Protein abundance in human BEAS-2B bronchial epithelial cells, control and naphthalene aerosol exposures pooled (rows 1–323 of 970)

BEAS-2B is an immortalized human bronchial epithelial cell line that is widely used to study how inhaled pollutants affect the airway lining. Here the cells were exposed to secondary organic aerosol formed from naphthalene, a common combustion-derived hydrocarbon, under several simulated atmospheric aging conditions ranging from fresh to aged aerosol. Unexposed control cells are included in the pool as well. Proteins from whole-cell lysates were quantified after stable-isotope dimethyl labelling.

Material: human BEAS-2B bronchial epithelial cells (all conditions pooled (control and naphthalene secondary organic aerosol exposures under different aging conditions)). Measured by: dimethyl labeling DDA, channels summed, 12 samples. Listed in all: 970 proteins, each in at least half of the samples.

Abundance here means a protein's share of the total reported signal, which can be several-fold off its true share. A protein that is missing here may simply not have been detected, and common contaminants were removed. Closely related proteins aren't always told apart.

ACTB: 4.6%; H2BC14/H2BC15/H2BC9/…: 3.5%; H4C1: 3%; KRT7: 2.2%; HSP90AB1: 2%; MYH9: 1.9%; HSPA8: 1.7%; HNRNPA2B1: 1.5%; SFN: 1.4%; YWHAZ: 1.4%; ANXA2/ANXA2P2: 1.4%; GAPDH: 1.2%; EEF2: 1.1%; ENO1: 1.1%; H3-3A: 1%; TPI1: 1%; FASN: 1%; MT1X: 1%; YWHAE: 0.94%; LDHB: 0.92%; ANXA1: 0.9%; TKT: 0.86%; PKM: 0.84%.
KRT8: 0.83%; CALR: 0.81%; HSP90AA1: 0.78%; NME2: 0.76%; ALDOA: 0.75%; PTMA: 0.73%; NCL: 0.72%; HNRNPK: 0.72%; PFN1: 0.7%; HSPA1B/HSPA1A: 0.7%; CALM3/CALM2/CALM1: 0.69%; LMNA: 0.68%; LDHA: 0.68%; NPM1: 0.66%; PPIA: 0.64%; PGK1: 0.61%; HSPA9: 0.6%; PLEC: 0.57%; HSPA5: 0.54%; P4HB: 0.53%; HNRNPA1/HNRNPA1L2: 0.5%; HNRNPC: 0.5%; CFL1: 0.48%.
TXN: 0.48%; HDGF: 0.48%; KRT19: 0.48%; ACTN4: 0.47%; PRDX1: 0.47%; PDIA3: 0.46%; AHNAK: 0.46%; EIF4A1: 0.45%; YWHAG: 0.44%; MDH2: 0.43%; UBA52/RPS27A: 0.41%; S100A6: 0.37%; HNRNPD: 0.37%; TALDO1: 0.37%; TUBA1B: 0.37%; VCP: 0.36%; HSP90B1: 0.36%; KRT18: 0.36%; S100A2: 0.35%; RHOA/RHOC: 0.35%; PGAM1/PGAM2: 0.35%; HNRNPL: 0.35%; SET/SETSIP: 0.32%.
PARK7: 0.31%; FLNA: 0.3%; RPL13: 0.3%; EIF5A/EIF5AL1: 0.3%; CANX: 0.29%; CLIC1: 0.29%; CLTC: 0.29%; CS: 0.28%; GSTP1: 0.28%; H2AC14/H2AC12/H2AJ/…: 0.28%; DKFZp686J1372: 0.27%; ACLY: 0.27%; RPLP2: 0.27%; ACTN1: 0.26%; ANXA5: 0.26%; XRCC6: 0.26%; HSPE1: 0.26%; HSPA4: 0.25%; MSN: 0.24%; PPIB: 0.24%; FLNB: 0.24%; ANXA8L1: 0.23%; SFPQ: 0.23%.
S100A11: 0.23%; CAP1: 0.21%; GSN: 0.21%; SLC3A2: 0.21%; PTGR1: 0.21%; VDAC1: 0.21%; EEF1G: 0.21%; UBA1: 0.2%; BASP1: 0.2%; TAGLN2: 0.2%; RPSA: 0.2%; YWHAB: 0.2%; ATP5F1B: 0.2%; HNRNPM: 0.19%; CCT8: 0.19%; ALDOC: 0.19%; TUBB4B/TUBB4A/TUBB8: 0.19%; AHCY: 0.19%; XRCC5: 0.19%; HMGCS1: 0.18%; PCBP1: 0.18%; DDX5: 0.18%; RPS3: 0.18%.
PRDX6: 0.18%; SYNCRIP: 0.18%; TPT1: 0.17%; HNRNPR: 0.17%; VCL: 0.17%; RPN1: 0.16%; TMSB4X: 0.16%; PA2G4: 0.16%; DHX9: 0.16%; CDC42: 0.16%; ARHGDIA: 0.16%; CCT2: 0.16%; MYL6: 0.16%; HNRNPU: 0.15%; GPI: 0.15%; PDIA6: 0.15%; DSP: 0.15%; PHB1: 0.15%; RPL5: 0.15%; PGD: 0.14%; EZR: 0.14%; HSPD1: 0.14%; H1-5: 0.14%.
ANP32A: 0.14%; FDPS: 0.14%; LGALS3BP: 0.14%; GDI2: 0.14%; SUB1: 0.13%; YWHAQ: 0.13%; RAB1B/RAB1C: 0.13%; FSCN1: 0.13%; ATP5F1A: 0.12%; MDH1: 0.12%; ATP2A2: 0.12%; ILF3: 0.12%; NASP: 0.12%; NUDC: 0.12%; CAPZA1: 0.12%; MARCKS: 0.12%; SERPINB5: 0.11%; TLN1: 0.11%; PTMS: 0.11%; PTBP1: 0.11%; EIF2S3/EIF2S3B: 0.11%; PRDX2: 0.11%; SRSF7: 0.11%.
HNRNPA3: 0.11%; SERBP1: 0.11%; SUMO2/SUMO4: 0.11%; HNRNPAB: 0.11%; CDC37: 0.1%; PSMA5: 0.1%; S100A10: 0.1%; AK2: 0.1%; MYL12A/MYL12B/MYL9: 0.1%; PRDX5: 0.1%; YBX1: 0.099%; MCM2: 0.099%; ACTG2/ACTC1/ACTA2/…: 0.097%; RPL17: 0.097%; KPNB1: 0.096%; SUPT16H: 0.095%; GSTO1: 0.095%; FKBP1A: 0.095%; FUBP1: 0.094%; PHB2: 0.094%; ANP32B: 0.093%; PCBP2: 0.092%; PSMA1: 0.091%.
PDIA4: 0.091%; SND1: 0.09%; PARP1: 0.09%; RAC1/RAC3/RAC2: 0.089%; ALDH7A1: 0.089%; EEF1A1P5/EEF1A1: 0.088%; RPL30: 0.088%; NQO1: 0.087%; CBX3: 0.087%; SNRPD2: 0.085%; RPL6: 0.085%; CKMT1A: 0.085%; RUVBL1: 0.085%; TPM4: 0.084%; PSMA7: 0.084%; FH: 0.083%; DDX17: 0.083%; ACAT2: 0.082%; SPTAN1: 0.081%; DHX15: 0.081%; CYCS: 0.081%; ATP1A1: 0.08%; CAPZB: 0.078%.
NAP1L1: 0.078%; HMGN1: 0.077%; RPL35A: 0.077%; BANF1: 0.076%; PRMT1: 0.076%; IQGAP1: 0.076%; STIP1: 0.075%; RPL10A: 0.075%; RCC2: 0.075%; EIF4A3: 0.074%; RPLP1: 0.074%; PSMB7: 0.074%; RBMX/RBMXL1: 0.074%; AARS1: 0.074%; CTSD: 0.074%; DNAJC9: 0.074%; PREP: 0.074%; GLUD1: 0.074%; RPL18: 0.073%; H1-2: 0.072%; LMNB1: 0.071%; STMN1: 0.071%; PABPC1/PABPC3: 0.071%.
SAFB/SAFB2: 0.07%; RAN: 0.07%; RPA1: 0.07%; NONO: 0.07%; RAB6A: 0.069%; RPLP0/RPLP0P6: 0.069%; CCAR1: 0.068%; RAB5C: 0.068%; NUCKS1: 0.068%; MT-CO2: 0.068%; RACK1: 0.067%; PEBP1: 0.067%; VDAC2: 0.067%; VAT1: 0.067%; DARS1: 0.067%; PLS3: 0.066%; PHGDH: 0.066%; PSIP1: 0.066%; DLD: 0.066%; RPL8: 0.066%; LRRC59: 0.066%; ARF1/ARF3: 0.066%; ACTR2: 0.066%.
PSMD2: 0.066%; SSB: 0.065%; RPL15: 0.065%; RTCB: 0.065%; CBR1: 0.063%; IPO5: 0.063%; PPP2CA/PPP2CB: 0.063%; LGALS1: 0.063%; RPL12: 0.063%; ACADVL: 0.063%; MACROH2A1: 0.062%; GNB2: 0.062%; DDX3X/DDX3Y: 0.061%; RANBP1: 0.061%; FUS: 0.061%; IMPDH2: 0.061%; API5: 0.061%; ACTR3: 0.061%; PDCD6IP: 0.06%; EEF1B2: 0.06%; DNAH3: 0.059%; BTF3: 0.059%; PRKCSH: 0.059%.
HNRNPF: 0.059%; SNRPD3: 0.059%; C1QBP: 0.058%; FKBP4: 0.057%; RPL7A: 0.056%; MCM3: 0.056%; PSMB6: 0.056%; SLC25A5/SLC25A6/SLC25A4: 0.056%; MIF: 0.055%; YWHAH: 0.055%; RAB7A: 0.055%; EEF1D: 0.055%; RPN2: 0.055%; EIF2S2: 0.055%; MAT2A: 0.054%; SEPTIN2: 0.054%; DUT: 0.054%; EFTUD2: 0.053%; ST13/ST13P5: 0.053%; HADHA: 0.053%; HINT1: 0.053%; DDX39B: 0.053%; HSD17B10: 0.052%.
EIF3B: 0.052%; ILF2: 0.052%; SHMT2: 0.051%; RPS3A: 0.051%; MAGOH/MAGOHB: 0.051%; PDAP1: 0.051%; RBBP4: 0.051%; PRKDC: 0.051%; NPC2: 0.051%; SNRPD1: 0.05%; ECHS1: 0.05%; EIF2S1: 0.05%; HMGB1/HMGB1P1: 0.05%; UBE2L3/UBE2L5: 0.049%; SNRNP70: 0.049%; TXNRD1: 0.049%; RAB11A/RAB11B: 0.049%; PSMA6: 0.049%; RAD23B: 0.049%; ANXA3: 0.049%; USP14: 0.049%; QARS1: 0.049%; TFG: 0.048%.
UQCRH/UQCRHL: 0.048%.

The most abundant proteins are typical of a cultured cell: actin, histones, HSP90 and HSC70 chaperones, 14-3-3 proteins and glycolytic enzymes such as GAPDH, enolase and triosephosphate isomerase. The simple-epithelial keratins KRT7, KRT8 and KRT19 are consistent with an airway epithelial origin. Metallothionein MT1X, thioredoxin and peroxiredoxin-1 also rank high, but because exposed and control cells are pooled, these levels average over responses to the aerosol.